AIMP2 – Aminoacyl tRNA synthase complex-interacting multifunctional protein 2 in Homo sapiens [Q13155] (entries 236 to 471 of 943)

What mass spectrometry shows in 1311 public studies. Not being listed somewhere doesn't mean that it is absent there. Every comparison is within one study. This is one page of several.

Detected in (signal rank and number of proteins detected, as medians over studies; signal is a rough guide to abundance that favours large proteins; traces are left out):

  N/TERT keratinocytes; rank 940 of 4700 (1 study)
  jejunal enterocytes; rank 1100 of 6200 (1 study)
  monocyte-derived mature dendritic cells (Homo sapiens with Human alphaherpesvirus 2); rank 870 of 3900 (1 study)
  cancer cell lines; rank 1200 of 6900 (2 studies, 1100 to 1300)
  TIG-3 cells; rank 1100 of 6700 (1 study)
  MCF-7 cells; rank 910 of 4200 (35 studies, middle half 770 to 1200)
  liver sinusoidal endothelial cells; rank 1200 of 6800 (1 study)
  143B cells; rank 950 of 4500 (1 study)
  astrocytes (Homo sapiens with Severe acute respiratory syndrome coronavirus 2); rank 1100 of 5600 (1 study)
  UM-UC-3 cells; rank 910 of 4100 (2 studies, 810 to 1000)
  hepatic stellate cells; rank 1100 of 6400 (1 study)
  CHLA-266 cells; rank 740 of 2700 (1 study)
  trophoblast stem cells; rank 1000 of 5200 (2 studies, 800 to 1300)
  A549-hACE2 cells (Homo sapiens with Severe acute respiratory syndrome coronavirus 2); rank 1200 of 6700 (1 study)
  A549-hACE2 cells; rank 1200 of 6700 (1 study)
  HT-1080 cells; rank 1000 of 5000 (5 studies, 490 to 1200)
  embryoid bodies; rank 1200 of 7200 (1 study)
  HUVEC-CS cells; rank 1100 of 5900 (1 study)
  placenta barrier model; rank 1200 of 7000 (1 study)
  UPMD2 cells; rank 810 of 3200 (1 study)
  HFFF-TERT fibroblasts (Homo sapiens with Vaccinia virus); rank 1200 of 6900 (2 studies)
  iPSC-derived cardiomyocytes; rank 1100 of 6000 (7 studies, 880 to 1500)
  THP-1 cells; rank 960 of 4400 (19 studies, middle half 730 to 1100)
  T cells; rank 900 of 3900 (6 studies, 640 to 2900)
  monocyte-derived mature dendritic cells (Homo sapiens with Human alphaherpesvirus 1); rank 910 of 3900 (1 study)
  mature monocyte-derived dendritic cells (Homo sapiens with human herpesvirus 1); rank 890 of 3800 (1 study)
  HGEK-16 gingival keratinocytes; rank 810 of 3100 (1 study)
  LPS141 cells; rank 1200 of 6600 (1 study)
  NB4 cells; rank 1000 of 4900 (2 studies, 820 to 1200)
  glioma stem cells; rank 1200 of 7000 (3 studies, 620 to 2600)
  diffuse intrinsic pontine glioma cells; rank 760 of 2600 (1 study)
  OE33 cells; rank 1000 of 4600 (2 studies, 650 to 1400)
  meibomian gland carcinoma cells; rank 910 of 3800 (1 study)
  triple-negative breast cancer cells; rank 710 of 2300 (1 study)
  astrocytes (Homo sapiens with Human immunodeficiency virus 1 with Severe acute respiratory syndrome coronavirus 2); rank 1100 of 5600 (1 study)
  HK-2 cells (Homo sapiens with Severe acute respiratory syndrome coronavirus 2); rank 980 of 4300 (1 study)
  VL-17A cells; rank 1200 of 6100 (1 study)
  KM12L4a cells; rank 1100 of 5600 (1 study)
  H4 cells; rank 1100 of 5100 (1 study)
  T-ALL cells; rank 1000 of 4800 (2 studies, 940 to 1100)
  HBEC3-KT cells; rank 1000 of 4600 (1 study)
  skin-derived mast cells; rank 970 of 4100 (1 study)
  primary hepatocytes; rank 1100 of 4900 (3 studies, 840 to 1300)
  intestinal organoid monolayers (Homo sapiens with microbial community); rank 1200 of 6300 (1 study)
  intestinal epithelial cell monolayers; rank 1100 of 5500 (1 study)
  cytotrophoblast progenitor cells; rank 820 of 2900 (1 study)
  SK-N-SH cells (Homo sapiens with Severe acute respiratory syndrome coronavirus 2); rank 1000 of 4600 (1 study)
  BT-474 cells; rank 1200 of 5800 (4 studies, 850 to 1500)
  RKO cells; rank 1100 of 5200 (9 studies, middle half 980 to 1500)
  microglia; rank 1300 of 7200 (1 study)
  C-28/I2 cells; rank 950 of 3800 (1 study)
  neural progenitor cells; rank 1200 of 6500 (4 studies, 660 to 1700)
  prostate tumor orthograft (Homo sapiens with Mus musculus); rank 830 of 3000 (1 study)
  THP-1 cells (Homo sapiens with Mycobacterium marinum); rank 850 of 3100 (1 study)
  bronchial epithelial cells; rank 940 of 3700 (3 studies, 920 to 2200)
  A-498 cells; rank 1100 of 5300 (2 studies, 900 to 1300)
  UPMM3 cells; rank 880 of 3200 (1 study)
  ACHN cells; rank 900 of 3400 (1 study)
  sperm; rank 790 of 2600 (9 studies, middle half 720 to 1000)
  choroid plexus organoids; rank 1200 of 6300 (1 study)
  U-87 MG cells; rank 1100 of 5200 (4 studies, 720 to 2000)
  Ewing sarcoma xenograft tumors (Homo sapiens with Mus musculus); rank 1200 of 5600 (1 study)
  endometrium; rank 980 of 4000 (1 study)
  HGEK-16 gingival keratinocytes (Homo sapiens with Aggregatibacter aphrophilus); rank 900 of 3300 (1 study)
  bladder cancer cell lines; rank 1100 of 4900 (1 study)
  Flp-In T-REx 293 cells; rank 1400 of 8300 (1 study)
  UPMM2 cells; rank 860 of 3000 (1 study)
  astrocytes; rank 1100 of 4800 (2 studies, 940 to 1200)
  SNU-C5 cells (Homo sapiens with Escherichia coli); rank 1500 of 9100 (1 study)
  SK-MEL-28 cells; rank 1300 of 7000 (2 studies, 1000 to 1600)
  LNCaP AI cells; rank 1300 of 6700 (1 study)
  Caki-2 cells; rank 900 of 3300 (1 study)
  keratinocytes; rank 1000 of 4200 (5 studies, 840 to 2100)
  hTERT RPE-1 cells; rank 1300 of 7100 (3 studies, 730 to 1400)
  C1R cells; rank 750 of 2200 (1 study)
  SK-N-BE(2) cells; rank 1300 of 6600 (2 studies, 1200 to 1400)
  MIA PaCa-2 cells; rank 1100 of 5100 (13 studies, middle half 790 to 1500)
  MCF10A cells; rank 1100 of 4500 (10 studies, middle half 920 to 1200)
  HFFF-TERT fibroblasts (Homo sapiens with human cytomegalovirus); rank 1200 of 5800 (1 study)
  hematopoietic stem cells; rank 950 of 3500 (1 study)
  HCT116 cells; rank 1200 of 5300 (33 studies, middle half 970 to 1500)
  lung microvascular endothelial cells; rank 1100 of 4600 (1 study)
  NCI-H292 cells; rank 730 of 2000 (1 study)
  cartilage chondrocytes; rank 900 of 3100 (1 study)
  giant cell tumor of bone cells; rank 1400 of 7000 (1 study)
  HGEK-16 gingival keratinocytes (Homo sapiens with Aggregatibacter aphrophilus with Aggregatibacter actinomycetemcomitans); rank 930 of 3300 (1 study)
  low-grade serous ovarian cancer cells; rank 940 of 3400 (1 study)
  MUTZ-3 cells; rank 1100 of 4200 (1 study)
  pancreatic neuroendocrine neoplasm; rank 1400 of 7000 (1 study)
  enteroids; rank 1300 of 6300 (1 study)
  Huh7 cells (Homo sapiens with MERS coronavirus); rank 1300 of 6900 (1 study)
  bone marrow mesenchymal progenitor cells; rank 960 of 3500 (1 study)
  T-REx-293 cells; rank 1400 of 7100 (2 studies, 1300 to 1500)
  coronary artery endothelial cells; rank 1000 of 3900 (4 studies, 850 to 1700)
  blastocyst; rank 1200 of 5800 (1 study)
  fibroblasts (Homo sapiens with human cytomegalovirus); rank 1300 of 6600 (1 study)
  SUP-T1 cells; rank 850 of 2700 (2 studies, 680 to 1000)
  renal proximal tubular epithelial cells (Homo sapiens with BK polyomavirus); rank 1400 of 7500 (1 study)
  iPSC-derived macrophages; rank 1200 of 5300 (3 studies, 780 to 1300)
  iPSC-derived cardiomyocyte differentiation culture; rank 1100 of 4400 (1 study)
  SNU-C5 cells; rank 1500 of 8000 (1 study)
  TEX cells; rank 1400 of 6800 (1 study)
  tumor pericytes; rank 1200 of 5600 (1 study)
  THP-1 macrophages; rank 1100 of 4800 (9 studies, middle half 910 to 1300)
  H1688 cells; rank 780 of 2200 (1 study)
  SK-OV-3 cells; rank 1100 of 4400 (4 studies, 680 to 1600)
  NALM-6 cells; rank 1500 of 8100 (1 study)
  H1792 cells; rank 900 of 2900 (1 study)
  H4 neuroglioma cells; rank 980 of 3500 (1 study)
  H292 cells; rank 680 of 1700 (1 study)
  AsPC-1 cells; rank 1100 of 4000 (3 studies, 580 to 1800)
  MKL-1 cells (Homo sapiens with Merkel cell polyomavirus); rank 1000 of 3900 (1 study)
  mesenchymal stem cells; rank 1200 of 4800 (4 studies, 790 to 2000)
  lymphoblastoid cells; rank 1000 of 3600 (2 studies, 760 to 1300)
  umbilical vein endothelial cells; rank 1200 of 5400 (5 studies, 660 to 2600)
  CD4+ CAR-T cells; rank 1200 of 5100 (1 study)
  renal proximal tubular epithelial cells; rank 1500 of 7500 (1 study)
  liver metastasis; rank 1400 of 7000 (1 study)
  AML cells; rank 1300 of 5800 (4 studies, 910 to 2200)
  2102Ep cells; rank 960 of 3200 (1 study)
  iPSC-derived midbrain dopaminergic neurons; rank 1400 of 6800 (2 studies, 1100 to 1700)
  SK-HEP-1 cells; rank 1000 of 3600 (1 study)
  pericytes (Homo sapiens with Human immunodeficiency virus 1 with Severe acute respiratory syndrome coronavirus 2); rank 1400 of 6500 (1 study)
  GSC456 glioblastoma stem cells; rank 1400 of 7000 (1 study)
  CD8+ T cells; rank 900 of 2800 (2 studies, 270 to 1500)
  Huh7 cells (Homo sapiens with Dengue virus); rank 730 of 1800 (1 study)
  CCRF-CEM cells; rank 1000 of 3600 (1 study)
  pancreatic duct-like organoids; rank 1200 of 5200 (2 studies, 1200 to 1300)
  stem cell-derived islets; rank 1200 of 4700 (1 study)
  AC16 cells; rank 1400 of 6500 (2 studies, 1100 to 1700)
  SF188 cells; rank 900 of 2800 (1 study)
  ovarian clear cell carcinoma cells; rank 1300 of 6100 (1 study)
  urothelial cells; rank 1500 of 7500 (1 study)
  T47D cells; rank 1100 of 4300 (8 studies, middle half 880 to 1300)
  cardiac organoids; rank 1300 of 5200 (2 studies, 1100 to 1400)
  A375R cells; rank 1300 of 5600 (1 study)
  urothelial cells (Homo sapiens with BK polyomavirus); rank 1500 of 7500 (1 study)
  CD8+ CAR-T cells; rank 1400 of 6400 (1 study)
  A549 cells (Homo sapiens with Severe acute respiratory syndrome coronavirus 2); rank 1100 of 4100 (4 studies, 540 to 1600)
  UMRC-2 cells; rank 850 of 2400 (1 study)
  dermal lymphatic endothelial cells; rank 1200 of 4600 (1 study)
  MDA-MB-231-LM2 cells; rank 1300 of 5600 (1 study)
  differentiated neural progenitor cells; rank 1300 of 5900 (1 study)
  MOLT-16 cells; rank 1000 of 3400 (1 study)
  bone marrow plasma cells; rank 1200 of 4900 (2 studies, 940 to 1500)
  SNU-423 cells; rank 1400 of 6600 (1 study)
  Huh7 cells (Homo sapiens with Poliovirus); rank 740 of 1800 (1 study)
  adipocytes; rank 1100 of 3700 (2 studies, 960 to 1200)
  ECRF24 cells; rank 1000 of 3300 (1 study)
  GP2d cells; rank 1400 of 6200 (1 study)
  thyroid gland; rank 1100 of 4000 (1 study)
  myoblasts (Homo sapiens with Zika virus); rank 1000 of 3300 (1 study)
  NCI-H838 cells; rank 1000 of 3100 (1 study)
  AC16 cells (Homo sapiens with Severe acute respiratory syndrome coronavirus 2); rank 1200 of 4400 (1 study)
  SK-N-SH cells (Homo sapiens with West Nile virus); rank 1000 of 3200 (1 study)
  myotubes; rank 900 of 2500 (3 studies, 880 to 1000)
  pericytes (Homo sapiens with Severe acute respiratory syndrome coronavirus 2); rank 1400 of 6500 (1 study)
  myoblasts; rank 930 of 2700 (2 studies, 880 to 980)
  dental pulp stem cells; rank 1200 of 4400 (1 study)
  SK-N-BE(2) cells (Homo sapiens with Human alphaherpesvirus 3); rank 1400 of 5600 (1 study)
  midbrain organoids; rank 1400 of 6300 (1 study)
  cardiac microtissue; rank 1000 of 3300 (1 study)
  RPE1 cells; rank 1000 of 3000 (5 studies, 900 to 1200)
  kidney tubular epithelial cells; rank 1700 of 9200 (1 study)
  DLD-1 cells; rank 1100 of 3800 (9 studies, middle half 800 to 1200)
  granulosa cells; rank 1200 of 4000 (4 studies, 660 to 1700)
  DU145 cells; rank 1400 of 6200 (2 studies, 890 to 2000)
  RD cells (Homo sapiens with Enterovirus A71); rank 930 of 2600 (1 study)
  Burkitt lymphoma tumor; rank 1300 of 4900 (1 study)
  MO3.13 cells; rank 820 of 2000 (3 studies, 780 to 1000)
  GAMG cells; rank 1500 of 7000 (2 studies, 750 to 2300)
  saliva; rank 590 of 1000 (1 study)
  CD4+ T cells; rank 1300 of 5200 (4 studies, 950 to 2700)
  neuroblastoma cells; rank 1100 of 3800 (1 study)
  dermal microvascular endothelial cells; rank 1500 of 6700 (2 studies, 840 to 2200)
  HGEK-16 gingival keratinocytes (Homo sapiens with Aggregatibacter actinomycetemcomitans); rank 1100 of 3300 (1 study)
  Hs 578T cells; rank 1400 of 5600 (2 studies, 1200 to 1600)
  pancreatic islets; rank 1300 of 4700 (3 studies, 1100 to 1800)
  pancreatic stellate cells; rank 980 of 2800 (2 studies, 890 to 1100)
  luminal progenitor cells; rank 1400 of 5800 (1 study)
  PEER cells; rank 1100 of 3400 (1 study)
  HPB-ALL cells; rank 1100 of 3200 (1 study)
  urinary bladder; rank 1300 of 4600 (1 study)
  SCC13 cells; rank 1200 of 4400 (1 study)
  P12-ICHIKAWA cells; rank 1100 of 3300 (1 study)
  pancreatic tumor; rank 1600 of 7600 (3 studies, 1000 to 1800)
  T24 cells; rank 1200 of 4400 (4 studies, 790 to 1600)
  EBC-1 cells; rank 1300 of 5000 (2 studies, 1300 to 1400)
  dermal fibroblasts; rank 1400 of 5300 (10 studies, middle half 1200 to 1500)
  monocyte-derived macrophages; rank 1300 of 5000 (8 studies, middle half 1200 to 1800)
  92-1 cells; rank 1000 of 2900 (1 study)
  AGS cells; rank 1400 of 5300 (3 studies, 1100 to 1400)
  ARPE-19 cells; rank 1500 of 6600 (2 studies, 1300 to 1800)
  Expi293F cells; rank 1100 of 3400 (1 study)
  DKFZ-BT66 cells; rank 1400 of 5700 (1 study)
  skeletal muscle myotubes; rank 1100 of 3400 (2 studies)
  DKFZ-BT40 cells; rank 1400 of 5600 (1 study)
  MDA-MB-231 cells; rank 1200 of 4200 (39 studies, middle half 960 to 1400)
  SW1990 cells; rank 1600 of 7000 (1 study)
  brain microvascular endothelial cells; rank 1300 of 4900 (5 studies, 1300 to 1600)
  iPSC-derived neuronal cells; rank 1700 of 7600 (1 study)
  KARPAS-45 cells; rank 1100 of 3400 (1 study)
  peripheral blood leukemia cells; rank 1400 of 5600 (3 studies, 1400 to 1800)
  endothelial cells; rank 1300 of 4300 (1 study)
  ovarian tumor; rank 1700 of 7300 (3 studies, 1100 to 1700)
  SK-N-SH cells (Homo sapiens with Japanese encephalitis virus); rank 1100 of 3200 (1 study)
  AML blasts; rank 1500 of 5800 (2 studies, 1200 to 1700)
  RC-K8 cells; rank 1700 of 7800 (1 study)
  stem cell-derived cardiomyocyte aggregates; rank 1200 of 4000 (1 study)
  metastatic tumor; rank 880 of 2100 (1 study)
  Hs 766T cells; rank 950 of 2400 (2 studies, 820 to 1100)
  U251 cells; rank 1400 of 5400 (3 studies, 1400 to 3600)
  2-cell embryo; rank 1500 of 6100 (1 study)
  cancer-associated fibroblasts; rank 1600 of 6700 (2 studies, 1400 to 1800)
  intrahepatic cholangiocarcinoma cell lines; rank 1000 of 2700 (1 study)
  paraganglioma; rank 1100 of 3500 (1 study)
  lung; rank 1300 of 4700 (7 studies, 550 to 2000)
  kidney organoids; rank 1200 of 3800 (2 studies, 1100 to 1400)
  bone marrow mesenchymal stem cells; rank 1200 of 4000 (3 studies, 1100 to 1400)
  BT-549 cells; rank 1500 of 5900 (4 studies, 1200 to 1800)
  iPSC-derived microglia; rank 1600 of 6500 (3 studies, 1100 to 1900)
  SUM159PT cells; rank 1500 of 5600 (5 studies, 460 to 1500)
  ALL-SIL cells; rank 1100 of 3300 (1 study)
  nasal epithelium ALI culture; rank 1300 of 4300 (1 study)
  pancreatic cancer cells; rank 1600 of 6300 (3 studies, 720 to 2400)
  LOUCY cells; rank 1200 of 3600 (1 study)
  neurons; rank 1500 of 5800 (1 study)
  WaGa cells (Homo sapiens with Merkel cell polyomavirus); rank 1300 of 4200 (1 study)
  induced hepatocytes; rank 1500 of 5900 (1 study)
  chronic lymphocytic leukemia cells; rank 1200 of 3800 (3 studies, 1200 to 1600)
  liver; rank 1400 of 4700 (19 studies, middle half 1200 to 1600)
  CD8+ T cell clones; rank 1100 of 2800 (1 study)
  HPAF-II cells; rank 1000 of 2700 (3 studies, 670 to 1300)
  JJN-3 cells; rank 1800 of 8400 (1 study)
  NCI-H23 cells; rank 1500 of 5400 (2 studies, 1300 to 1700)
  pluripotent stem cell-derived neurons; rank 1300 of 4100 (1 study)